**Macaca fascicularis Cell death inducing p53 target 1 (CDIP1)**

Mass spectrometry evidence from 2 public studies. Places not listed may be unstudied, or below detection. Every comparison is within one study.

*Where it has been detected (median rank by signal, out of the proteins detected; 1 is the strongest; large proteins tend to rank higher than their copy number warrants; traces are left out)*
cerebral cortex  rank 2400 of 5300 (1 study)
spinal cord  rank 3200 of 5200 (1 study)

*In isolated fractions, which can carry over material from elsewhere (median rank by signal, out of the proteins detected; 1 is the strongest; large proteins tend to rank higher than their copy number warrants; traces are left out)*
cerebral cortex, synaptosomes  rank 2100 of 7900 (1 study)